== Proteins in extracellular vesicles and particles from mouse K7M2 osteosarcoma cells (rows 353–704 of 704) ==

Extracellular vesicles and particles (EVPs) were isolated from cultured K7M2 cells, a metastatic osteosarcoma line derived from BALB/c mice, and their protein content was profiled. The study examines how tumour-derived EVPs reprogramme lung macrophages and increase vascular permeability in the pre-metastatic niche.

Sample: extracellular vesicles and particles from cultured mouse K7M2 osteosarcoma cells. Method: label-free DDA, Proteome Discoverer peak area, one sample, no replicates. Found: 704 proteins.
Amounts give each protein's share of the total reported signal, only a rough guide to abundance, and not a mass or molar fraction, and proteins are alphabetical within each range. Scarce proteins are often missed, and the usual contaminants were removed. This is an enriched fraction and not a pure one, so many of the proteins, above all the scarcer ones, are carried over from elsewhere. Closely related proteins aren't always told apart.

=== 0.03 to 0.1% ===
gene	accession	protein name	annotated in
Adam9	Q61072	Disintegrin and metalloproteinase domain-containing protein 9	cell membrane
Ano6	Q6P9J9	Anoctamin-6	cell membrane
Arpc2	Q9CVB6	Actin-related protein 2/3 complex subunit 2	cytoplasm and cytoskeleton
Brox	Q8K2Q7	BRO1 domain-containing protein BROX	nucleus
Cct6a	P80317	T-complex protein 1 subunit zeta	cytoplasm
Cyfip1	A0A0R4J119	Cytoplasmic FMR1-interacting protein 1	
Flnb	Q80X90	Filamin-B	cytoplasm and cell cortex
Isg15	Q64339	Ubiquitin-like protein ISG15	cytoplasm and secreted
Kpnb1	P70168	Importin subunit beta-1	cytoplasm and nucleus
Mvb12a	Q78HU3	Multivesicular body subunit 12A	cytoplasm and cytoskeleton
Myo10	F8VQB6	Unconventional myosin-X	cytoplasm and cytosol
Park7	A2A813	Parkinson disease (Autosomal recessive, early onset) 7	
Prdx2	D3Z4A4	Peroxiredoxin-2	
Rpl11	Q9CXW4	Large ribosomal subunit protein uL5	nucleus and nucleolus
Rpl8	P62918	Large ribosomal subunit protein uL2	cytoplasm
Rps10	A0A338P731	40S ribosomal protein S10	
Rras2	P62071	Ras-related protein R-Ras2	cell membrane and Golgi
Rtp4	Q9ER80	Receptor-transporting protein 4	membrane and cytoplasm
Slc12a2	E9QM38	Solute carrier family 12 member 2	
Slc2a1	P17809	Solute carrier family 2, facilitated glucose transporter member 1	cell membrane and photoreceptor inner segment
Tnfrsf26	P83626	Tumor necrosis factor receptor superfamily member 26	membrane
Uba1	Q02053	Ubiquitin-like modifier-activating enzyme 1	cytoplasm and mitochondrion

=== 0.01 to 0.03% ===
gene	accession	name	annotated in
2010002M12Rik	Q3U687	Protein 2010002M12Rik	
2310057M21Rik	A0A140LJK0	RIKEN cDNA 2310057M21 gene	
Aars1	Q8BGQ7	Alanine--tRNA ligase, cytoplasmic	cytoplasm and nucleus
Abcb1b	P06795	ATP-dependent translocase ABCB1	cell membrane and apical cell membrane
Abce1	P61222	ATP-binding cassette sub-family E member 1	cytoplasm and mitochondrion
Abi1	B7ZCU2	Abl interactor 1	
Ace	F6QCP8	Angiotensin-converting enzyme	
Acly	Q91V92	ATP-citrate synthase	cytoplasm and cytosol
Acsl4	Q9QUJ7	Long-chain-fatty-acid--CoA ligase 4	mitochondrion and peroxisome
Actr2	P61161	Actin-related protein 2	cytoplasm and cytoskeleton
Actr3	Q99JY9	Actin-related protein 3	cytoplasm and cytoskeleton
Adgrl2	A0A0G2JFV3	Adhesion G protein-coupled receptor L2	
Adh5	P28474	Alcohol dehydrogenase class-3	cytoplasm
Adk	P55264	Adenosine kinase	nucleus and cytoplasm
Adsl	P54822	Adenylosuccinate lyase	
Aldoc	P05063	Fructose-bisphosphate aldolase C	
Anxa11	P97384	Annexin A11	cytoplasm and melanosome
Anxa4	P97429	Annexin A4	zymogen granule membrane
Anxa6	F8WIT2	Annexin	
Ap2a2	P17427	AP-2 complex subunit alpha-2	cell membrane and membrane
Ap2b1	Q9DBG3	AP-2 complex subunit beta	cell membrane and membrane
Arf4	P61750	ADP-ribosylation factor 4	Golgi and membrane
Arf5	P84084	ADP-ribosylation factor 5	Golgi and cytoplasm
Arpc1b	Q9WV32	Actin-related protein 2/3 complex subunit 1B	cytoplasm and cytoskeleton
Arpc3	H7BWZ3	Actin-related protein 2/3 complex subunit 3	
Asl	Q91YI0	Argininosuccinate lyase	
Asns	Q61024	Asparagine synthetase [glutamine-hydrolyzing]	
Atox1	O08997	Copper transport protein ATOX1	
Atp1b3	P97370	Sodium/potassium-transporting ATPase subunit beta-3	apical cell membrane and basolateral cell membrane
Atxn2l	E9Q5Q0	Ataxin-2-like protein	
Baiap2	Q8BKX1	BAR/IMD domain-containing adapter protein 2	cytoplasm and membrane
Bgn	P28653	Biglycan	secreted and extracellular space
Cacna2d1	E9Q1X8	Voltage-dependent calcium channel subunit alpha-2/delta-1	
Cad	E9QAI5	Protein Cad	
Capg	Q99LB4	Capping protein (Actin filament), gelsolin-like	
Capza2	A0A0N4SVM0	F-actin-capping protein subunit alpha-2	
Cat	P24270	Catalase	peroxisome
Cavin1	O54724	Caveolae-associated protein 1	membrane and caveola
Cct2	P80314	T-complex protein 1 subunit beta	cytoplasm
Cct7	P80313	T-complex protein 1 subunit eta	cytoplasm
Cd14	P10810	Monocyte differentiation antigen CD14	cell membrane and secreted
Cdc42bpb	Q7TT50	Serine/threonine-protein kinase MRCK beta	cytoplasm and cell membrane
Cdc42se1	Q8BHL7	CDC42 small effector protein 1	cytoplasm and cytoskeleton
Cdh11	P55288	Cadherin-11	cell membrane
Cnn2	D3Z7R6	Calponin-2	
Col1a2	Q01149	Collagen alpha-2(I) chain	secreted and extracellular space
Colec10	Q8CF98	Collectin-10	secreted and Golgi
Coro1a	A0A0U1RPY8	Coronin-1A	
Coro1c	Q9WUM4	Coronin-1C	cell membrane and cell projection
Cpne8	Q9DC53	Copine-8	
Cpne9	A0A0R4J0J1	Copine-9	
Csf1	P07141	Macrophage colony-stimulating factor 1	cell membrane and secreted
Csnk1a1	E9Q4G7	Casein kinase I isoform alpha	
Csnk2a1	Q60737	Casein kinase II subunit alpha	nucleus
Csnk2b	P67871	Casein kinase II subunit beta	nucleus
Ctnnb1	E9Q6A9	Catenin beta-1	
Ddah1	Q9CWS0	N(G),N(G)-dimethylarginine dimethylaminohydrolase 1	
Ddi2	A2ADY9	Protein DDI1 homolog 2	cytoplasm and cytosol
Ddx1	Q91VR5	ATP-dependent RNA helicase DDX1	nucleus and cytoplasm
Dip2b	Q3UH60	Disco-interacting protein 2 homolog B	cell projection and dendrite
Dlg1	D3Z3B8	Disks large homolog 1	
Dnajc7	Q9QYI3	DnaJ homolog subfamily C member 7	cytoplasm and nucleus
Dpysl2	O08553	Dihydropyrimidinase-related protein 2	cytoplasm and cytosol
Dstn	Q9R0P5	Destrin	
Dynap	Q9D7M5	Dynactin associated protein	
Dync1h1	Q9JHU4	Cytoplasmic dynein 1 heavy chain 1	cytoplasm and cytoskeleton
Eef1d	D3Z7N2	Elongation factor 1-delta	
Ehd4	Q9EQP2	EH domain-containing protein 4	early endosome membrane and recycling endosome membrane
Eif2s3x	Q9Z0N1	Eukaryotic translation initiation factor 2 subunit 3, X-linked	cytoplasm and cytosol
Eif4g1	A0A0J9YUS5	Eukaryotic translation initiation factor 4 gamma 1	
Eif6	O55135	Eukaryotic translation initiation factor 6	cytoplasm and nucleus
Elavl1	P70372	ELAV-like protein 1	cytoplasm and nucleus
Elob	A0A3B2WBM3	Elongin-B	
Emilin1	Q99K41	EMILIN-1	secreted and extracellular space
Eprs1	Q8CGC7	Bifunctional glutamate/proline--tRNA ligase	cytoplasm and cytosol
Erbb2ip	B2RUJ2	Erbb2ip protein	
Etf1	Q8BWY3	Eukaryotic peptide chain release factor subunit 1	cytoplasm
Eva1b	Q8K2Y3	Protein eva-1 homolog B	membrane
Ext1	P97464	Exostosin-1	Golgi and endoplasmic reticulum
Ext2	P70428	Exostosin-2	Golgi and endoplasmic reticulum
Fam129a	E9PYV4	Protein Niban	
Fasn	A0A0U1RNJ1	Fatty acid synthase	
Fermt2	Q8CIB5	Fermitin family homolog 2	cytoplasm and cell cortex
Fkbp4	P30416	Peptidyl-prolyl cis-trans isomerase FKBP4	cytoplasm and cytosol
Fmnl2	E9PXE6	Formin-like protein 2	
Fmnl3	D3Z7A7	Formin-like protein 3	
G6pdx	Q00612	Glucose-6-phosphate 1-dehydrogenase X	cytoplasm and cytosol
Gabarapl2	P60521	Gamma-aminobutyric acid receptor-associated protein-like 2	cytoplasmic vesicle and autophagosome
Glrx3	A0A1B0GT04	Glutaredoxin-3	
Gm5580	A0A0N4SVP8	Protein Gm5580	
Golga7	Q91W53	Golgin subfamily A member 7	Golgi
Got1	P05201	Aspartate aminotransferase, cytoplasmic	cytoplasm
Gpr39	A0A0B4J1E4	G-protein-coupled receptor 39	
Grb2	B1AT92	Growth factor receptor bound protein 2	
Gstp1	A0A494B908	Glutathione S-transferase P 1	
Hmgcs1	Q8JZK9	Hydroxymethylglutaryl-CoA synthase, cytoplasmic	cytoplasm
Hnrnpk	H3BLL4	Heterogeneous nuclear ribonucleoprotein K	
Hp1bp3	A2AM65	Heterochromatin protein 1, binding protein 3	
Hpd	P49429	4-hydroxyphenylpyruvate dioxygenase	cytoplasm and endoplasmic reticulum
Hsph1	E9Q0U7	Heat shock protein 105 kDa	
Ifi202	Q9R002	Interferon-activable protein 202	cytoplasm and nucleus
Il1rl1	P14719	Interleukin-1 receptor-like 1	cell membrane and secreted
Ilf2	Q9CXY6	Interleukin enhancer-binding factor 2	nucleus and nucleolus
Ilf3	Q45VK5	Interleukin enhancer-binding factor 3	
Impdh2	P24547	Inosine-5'-monophosphate dehydrogenase 2	cytoplasm and nucleus
Ipo7	Q9EPL8	Importin-7	cytoplasm and nucleus
Iqgap1	Q9JKF1	Ras GTPase-activating-like protein IQGAP1	cell membrane and nucleus
Itch	Q8C863	E3 ubiquitin-protein ligase Itchy	cell membrane and cytoplasm
Itga11	A0A0B4J1F0	Integrin alpha-11	
Itm2b	O89051	Integral membrane protein 2B	Golgi and cell membrane
Lamb1	P02469	Laminin subunit beta-1	secreted and extracellular space
Lamp2	P17047	Lysosome-associated membrane glycoprotein 2	lysosome and endosome membrane
Lhfpl2	Q8BGA2	LHFPL tetraspan subfamily member 2 protein	membrane
Lims1	Q99JW4	LIM and senescent cell antigen-like-containing domain protein 1	cell junction and focal adhesion
Lxn	P70202	Latexin	cytoplasm
Macroh2a1	Q9QZQ8	Core histone macro-H2A.1	nucleus and chromosome
Macroh2a2	Q8CCK0	Core histone macro-H2A.2	nucleus and chromosome
Mapk1	P63085	Mitogen-activated protein kinase 1	cytoplasm and cytoskeleton
Mapre1	Q61166	Microtubule-associated protein RP/EB family member 1	cytoplasm and cytoskeleton
Mat1a	Q91X83	S-adenosylmethionine synthase isoform type-1	
Mat2a	A0A0U1RNT6	S-adenosylmethionine synthase isoform type-2	
Me1	Q3TQP6	Malic enzyme	
Memo1	A0A3B2WCC1	Protein MEMO1	
Met	F8VQL0	Hepatocyte growth factor receptor	
Mindy1	Q76LS9	Ubiquitin carboxyl-terminal hydrolase MINDY-1	
Mkrn1	Q99LD7	E3 ubiquitin-protein ligase makorin-1	
Mlf2	Q99KX1	Myeloid leukemia factor 2	cytoplasm and nucleus
Mob1b	Q8BPB0	MOB kinase activator 1B	cytoplasm and nucleus
Mpp1	B7ZCL8	55 kDa erythrocyte membrane protein	
Msln	Q61468	Mesothelin	cell membrane and Golgi
Mtap	Q9CQ65	S-methyl-5'-thioadenosine phosphorylase	cytoplasm and nucleus
Mtpn	P62774	Myotrophin	cytoplasm and nucleus
Mybbp1a	Q7TPV4	Myb-binding protein 1A	nucleus and nucleolus
Myl12b	Q3THE2	Myosin regulatory light chain 12B	
Myo9b	A0A1D5RLD1	Unconventional myosin-IXb	
Nans	Q99J77	N-acetylneuraminate-9-phosphate synthase	cytoplasm
Napa	Q9DB05	Alpha-soluble NSF attachment protein	cell membrane
Nars	A0A498WGK2	Asparaginyl-tRNA synthetase	
Nckap1	P28660	Nck-associated protein 1	cell membrane and cell projection
Ncl	P09405	Nucleolin	nucleus and nucleolus
Nedd4	P46935	E3 ubiquitin-protein ligase NEDD4	cytoplasm and nucleus
Niban2	Q8R1F1	Protein Niban 2	cytoplasm and cytosol
Nploc4	P60670	Nuclear protein localization protein 4 homolog	cytoplasm and cytosol
Nradd	Q8CJ26	Death domain-containing membrane protein NRADD	cell membrane and nucleus
Nrg1	A0A140LHN1	Neuregulin 1	
Nsfl1c	Q9CZ44	NSFL1 cofactor p47	nucleus and Golgi
Nutf2	P61971	Nuclear transport factor 2	cytoplasm and cytosol
Ola1	Q9CZ30	Obg-like ATPase 1	cytoplasm and nucleus
Olfml3	A0A0R4J086	Olfactomedin-like protein 3	
Ostf1	A0A494BA97	Osteoclast-stimulating factor 1	
Otub1	Q7TQI3	Ubiquitin thioesterase OTUB1	cytoplasm
Pa2g4	P50580	Proliferation-associated protein 2G4	cytoplasm and nucleus
Palm	Q9Z0P4	Paralemmin-1	cell membrane and cell projection
Pan3	H3BJH6	PAB-dependent poly(A)-specific ribonuclease subunit 3	
Parp4	E9PYK3	Protein mono-ADP-ribosyltransferase PARP4	cytoplasm and nucleus
Parvb	Q9ES46	Beta-parvin	cell junction and focal adhesion
Pcdhga3	Q91XY5	Protein Pcdhga11	
Pcolce	Q61398	Procollagen C-endopeptidase enhancer 1	secreted
Pdia3	P27773	Protein disulfide-isomerase A3	endoplasmic reticulum and melanosome
Pepd	Q11136	Xaa-Pro dipeptidase	
Pgm1	Q9D0F9	Phosphoglucomutase-1	cytoplasm
Pin1	Q9QUR7	Peptidyl-prolyl cis-trans isomerase NIMA-interacting 1	nucleus and cytoplasm
Plekhb2	Q9QZC7	Pleckstrin homology domain-containing family B member 2	recycling endosome membrane
Plscr2	D3Z7J3	Phospholipid scramblase 2	
Ppa1	Q9D819	Inorganic pyrophosphatase	cytoplasm
Ppp2cb	P62715	Serine/threonine-protein phosphatase 2A catalytic subunit beta isoform	cytoplasm and nucleus
Prdx6	O08709	Peroxiredoxin-6	cytoplasm and lysosome
Prkcb	P68404	Protein kinase C beta type	cytoplasm and nucleus
Prss23	A0A140LJH8	Serine protease 23	
Psap	E9PZ00	Sulfated glycoprotein 1	
Psma1	A0A1B0GS70	Proteasome endopeptidase complex	
Psma4	Q9R1P0	Proteasome subunit alpha type-4	cytoplasm and nucleus
Psmb4	P99026	Proteasome subunit beta type-4	cytoplasm and nucleus
Psmc1	P62192	26S proteasome regulatory subunit 4	cytoplasm and nucleus
Psmc3	A2AGN7	26S protease regulatory subunit 6A	
Psmc4	P54775	26S proteasome regulatory subunit 6B	cytoplasm and nucleus
Psmc5	Q8K1K2	26S protease regulatory subunit 8	
Psmc6	P62334	26S proteasome regulatory subunit 10B	cytoplasm and nucleus
Psmd1	Q3TXS7	26S proteasome non-ATPase regulatory subunit 1	
Psmd11	Q8BG32	26S proteasome non-ATPase regulatory subunit 11	
Psmd12	B1AT36	26S proteasome non-ATPase regulatory subunit 12	
Psmd13	E9Q5I9	26S proteasome non-ATPase regulatory subunit 13	
Psmd3	P14685	26S proteasome non-ATPase regulatory subunit 3	
Psmd6	Q99JI4	26S proteasome non-ATPase regulatory subunit 6	
Psmd7	P26516	26S proteasome non-ATPase regulatory subunit 7	
Ptbp1	Q8CB58	MCG13402, isoform CRA_d	
Ptma	P26350	Prothymosin alpha	nucleus
Ptpra	Q91V35	Protein tyrosin phosphatase receptor type alpha	
Rab21	P35282	Ras-related protein Rab-21	endoplasmic reticulum and Golgi
Rab22a	P35285	Ras-related protein Rab-22A	endosome membrane and cell membrane
Rab23	P35288	Ras-related protein Rab-23	cell membrane and cytoplasm
Rab2a	P53994	Ras-related protein Rab-2A	endoplasmic reticulum and melanosome
Rab31	Q921E2	Ras-related protein Rab-31	early endosome and Golgi
Rack1	P68040	Small ribosomal subunit protein RACK1	cell membrane and cytoplasm
Rap2b	P61226	Ras-related protein Rap-2b	recycling endosome membrane
Rap2c	Q8BU31	Ras-related protein Rap-2c	cytoplasm and recycling endosome membrane
Rheb	Q921J2	GTP-binding protein Rheb	endomembrane system and lysosome
Rnh1	Q91VI7	Ribonuclease inhibitor	cytoplasm and nucleus
RO60	O08848	RNA-binding protein Ro60	cytoplasm
Rpl10a	A0A3B2WDD2	Ribosomal protein	
Rpl22	P67984	Large ribosomal subunit protein eL22	cytoplasm
Rpl23	P62830	Large ribosomal subunit protein uL14	cytoplasm
Rpl26	B1ARA3	60S ribosomal protein L26	
Rplp0	P14869	Large ribosomal subunit protein uL10	nucleus and cytoplasm
Rps15a	D3YVB4	40S ribosomal protein S15a	
Rps19	D3YUT3	40S ribosomal protein S19	
Rps24	A0A286YEB7	40S ribosomal protein S24	
Rps28	G3UYV7	40S ribosomal protein S28	
Rps29	P62274	Small ribosomal subunit protein uS14	cytoplasm and cytosol
Rps5	D3YYM6	40S ribosomal protein S5	
Rps7	P62082	Small ribosomal subunit protein eS7	cytoplasm and cytoskeleton
Rtcb	Q99LF4	RNA-splicing ligase RtcB homolog	nucleus and cytoplasm
Sar1a	Q99JZ4	GTP-binding protein SAR1a	
Sept11	A0A0J9YTY0	Septin-11	
Septin7	O55131	Septin-7	cytoplasm and chromosome
Serpinb6	Q60854	Serpin B6	cytoplasm
Serpinh1	P19324	Serpin H1	endoplasmic reticulum
Shmt1	G3UZ26	Serine hydroxymethyltransferase	
Slco4a1	Q8K078	Solute carrier organic anion transporter family member 4A1	cell membrane
Smad2	Q62432	Mothers against decapentaplegic homolog 2	cytoplasm and nucleus
Snap23	O09044	Synaptosomal-associated protein 23	cell membrane and synapse
Snrnp70	Q62376	U1 small nuclear ribonucleoprotein 70 kDa	nucleus and nucleoplasm
Snrpf	P62307	Small nuclear ribonucleoprotein F	cytoplasm and cytosol
Snx33	Q4VAA7	Sorting nexin-33	cytoplasm and cytosol
Src	Q80XU2	Neuronal proto-oncogene tyrosine-protein kinase Src	
Srm	Q64674	Spermidine synthase	
Srsf3	P84104	Serine/arginine-rich splicing factor 3	nucleus and cytoplasm
Srsf6	Q3TWW8	Serine/arginine-rich splicing factor 6	nucleus
Ssb	P32067	Lupus La protein homolog	nucleus
St13	F8WJK8	Hsc70-interacting protein	
Steap1	Q9CWR7	STEAP1 protein	endosome membrane and cell membrane
Steap2	Q8BWB6	Metalloreductase STEAP2	cell membrane and endosome membrane
Stk10	O55098	Serine/threonine-protein kinase 10	cell membrane
Stom	P54116	Stomatin	cell membrane and cytoplasm
Stx4	P70452	Syntaxin-4	cell membrane and cell projection
Tars1	Q9D0R2	Threonine--tRNA ligase 1, cytoplasmic	cytoplasm
Tax1bp1	Q3UKC1	Tax1-binding protein 1 homolog	cytoplasm and mitochondrion
Tbca	A0A1Y7VJ48	Tubulin-specific chaperone A	
Tcp1	P11983	T-complex protein 1 subunit alpha	cytoplasm and cytosol
Thbd	P15306	Thrombomodulin	membrane
Timp3	P39876	Metalloproteinase inhibitor 3	secreted and extracellular space
Tkt	A0A286YE28	Transketolase	
Top1	Q04750	DNA topoisomerase 1	nucleus and nucleolus
Tpp2	Q64514	Tripeptidyl-peptidase 2	cytoplasm and nucleus
Txnl1	Q8CDN6	Thioredoxin-like protein 1	cytoplasm and nucleus
Ube2v2	Q9D2M8	Ubiquitin-conjugating enzyme E2 variant 2	
Ugdh	O70475	UDP-glucose 6-dehydrogenase	
Ugp2	Q91ZJ5	UTP--glucose-1-phosphate uridylyltransferase	cytoplasm
Usp14	E9PYI8	Ubiquitin carboxyl-terminal hydrolase	
Usp5	Q3U4W8	Ubiquitin carboxyl-terminal hydrolase	
Vcl	Q64727	Vinculin	cell membrane and cell junction
Vps25	A8XY17	Vacuolar protein sorting 25 (Yeast)	
Vps37c	Q8R105	Vacuolar protein sorting-associated protein 37C	late endosome membrane
Vps4b	P46467	Vacuolar protein sorting-associated protein 4B	late endosome membrane
Xaf1	Q5NBU8	XIAP-associated factor 1	cytoplasm and nucleus
Xpnpep1	A0A494BBG8	Xaa-Pro aminopeptidase 1	
Ybx3	Q9JKB3	Y-box-binding protein 3	cytoplasm and nucleus
Yes1	Q04736	Tyrosine-protein kinase Yes	cell membrane and cytoplasm
Ykt6	Q9CQW1	Synaptobrevin homolog YKT6	cytoplasm and cytosol
Zc3hav1	Q3UPF5	Zinc finger CCCH-type antiviral protein 1	cytoplasm and nucleus

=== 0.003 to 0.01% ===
gene	accession	protein name	annotated in
Acp1	Q561M1	Acp1 protein	
Actn4	P57780	Alpha-actinin-4	nucleus and cytoplasm
Anxa7	Q07076	Annexin A7	
Apobec3	H3BL97	DNA dC->dU-editing enzyme APOBEC-3	
Atxn10	P28658	Ataxin-10	cytoplasm and perinuclear region
Cacybp	A0A0A6YY29	Calcyclin-binding protein	
Capza1	P47753	F-actin-capping protein subunit alpha-1	cytoplasm and cytoskeleton
Chmp3	Q9CQ10	Charged multivesicular body protein 3	cytoplasm and cytosol
Ckm	A0A0J9YKD4	Creatine kinase M-type	
Clu	Q06890	Clusterin	secreted and nucleus
Cnn3	A0A0G2JDV8	Calponin	
Cpne1	B7ZCP4	Copine I	
Csde1	Q8JZN2	Cold shock domain-containing protein E1	
Cse1l	F6ZEW4	Exportin-2	
Dnm1l	Q8K1M6	Dynamin-1-like protein	cytoplasm and cytosol
Ece1	Q4PZA2	Endothelin-converting enzyme 1	cell membrane
Efemp2	F6Z1C2	EGF-containing fibulin-like extracellular matrix protein 2	
Eif3a	P23116	Eukaryotic translation initiation factor 3 subunit A	cytoplasm and cytoskeleton
Fas	A0A494BBP5	Tumor necrosis factor receptor superfamily member 6	
Gars1	Q9CZD3	Glycine--tRNA ligase	cytoplasm and mitochondrion
Gpc6	Q9R087	Glypican-6	cell membrane and secreted
Gsto1	A0A494B9X6	Glutathione S-transferase omega-1	
Hars2	G5E823	Histidyl-tRNA synthetase-like, isoform CRA_a	
Hnrnph1	O35737	Heterogeneous nuclear ribonucleoprotein H	nucleus and nucleoplasm
Hnrnpl	Q8R081	Heterogeneous nuclear ribonucleoprotein L	nucleus and nucleoplasm
Hspa4	Q61316	Heat shock 70 kDa protein 4	cytoplasm
Iars1	Q8BU30	Isoleucine--tRNA ligase, cytoplasmic	cytoplasm and cytosol
Idh1	O88844	Isocitrate dehydrogenase [NADP] cytoplasmic	cytoplasm and cytosol
Irgm1	Q60766	Immunity-related GTPase family M protein 1	Golgi and cell membrane
Kif5b	Q61768	Kinesin-1 heavy chain	cytoplasm and cytoskeleton
Lasp1	A2A6G9	LIM and SH3 domain protein 1	
Ldlr	A0A1L1SRE8	Low-density lipoprotein receptor	
Ltbp1	Q8CG19	Latent-transforming growth factor beta-binding protein 1	secreted and extracellular space
Map2k1	P31938	Dual specificity mitogen-activated protein kinase kinase 1	cytoplasm and cytoskeleton
Map4k4	B7ZNR9	Map4k4 protein	
Mthfd1	A0A1W2P733	C-1-tetrahydrofolate synthase, cytoplasmic	
Oas1g	Q05BJ7	Oas1g protein	
Paics	Q9DCL9	Bifunctional phosphoribosylaminoimidazole carboxylase/phosphoribosylaminoimidazole succinocarboxamide synthetase	
Pak2	Q8CIN4	Serine/threonine-protein kinase PAK 2	cytoplasm and nucleus
Pcna	P17918	Proliferating cell nuclear antigen	nucleus
Pfas	Q5SUR0	Phosphoribosylformylglycinamidine synthase	cytoplasm
Pfkl	P12382	ATP-dependent 6-phosphofructokinase, liver type	cytoplasm
Phlda3	Q9WV95	Pleckstrin homology-like domain family A member 3	cytoplasm and membrane
Prdx5	A0A494BAZ4	Peroxiredoxin	
Prep	Q9QUR6	Prolyl endopeptidase	cytoplasm
Psmd8	Q9CPS5	26S proteasome non-ATPase regulatory subunit 8	
Ptpn23	Q6PB44	Tyrosine-protein phosphatase non-receptor type 23	nucleus and cytoplasm
Qars	D3Z158	Glutamine--tRNA ligase	
Rab34	F7BE32	Ras-related protein Rab-34	
Rnf213	A0A171EBL2	E3 ubiquitin-protein ligase RNF213	
Sars1	P26638	Serine--tRNA ligase, cytoplasmic	cytoplasm and nucleus
Slc1a4	Q5SSP3	Neutral amino acid transporter A	
Slc39a6	Q8C145	Zinc transporter ZIP6	cell membrane and cell projection
Slco3a1	D3YXA8	Solute carrier organic anion transporter family member 3A1	
Snd1	Q78PY7	Staphylococcal nuclease domain-containing protein 1	cytoplasm and nucleus
Srsf1	Q6PDM2	Serine/arginine-rich splicing factor 1	cytoplasm and nucleus
Stxbp3	Q60770	Syntaxin-binding protein 3	cytoplasm and cytosol
Tardbp	A0A087WQA5	TAR DNA-binding protein 43	
Tgfbr3	A0A0R4J097	Transforming growth factor beta receptor type 3	
Tm9sf3	A0A498WGK6	Transmembrane 9 superfamily member	
Tollip	Q8C5G6	Toll interacting protein	
Trip10	Q8CJ53	Cdc42-interacting protein 4	cytoplasm and cytoskeleton
Uap1l1	Q3TW96	UDP-N-acetylhexosamine pyrophosphorylase-like protein 1	
Ube2m	P61082	NEDD8-conjugating enzyme Ubc12	
Vars1	Q9Z1Q9	Valine--tRNA ligase	
Vat1	Q62465	Synaptic vesicle membrane protein VAT-1 homolog	cytoplasm and mitochondrion
Vps35	Q9EQH3	Vacuolar protein sorting-associated protein 35	cytoplasm and membrane
Vps4a	Q8VEJ9	Vacuolar protein sorting-associated protein 4A	late endosome membrane and midbody
Wars1	P32921	Tryptophan--tRNA ligase, cytoplasmic	cytoplasm

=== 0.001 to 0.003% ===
gene	accession	protein	annotated in
Ptprs	B0V2N1	Receptor-type tyrosine-protein phosphatase S	cell membrane and cell projection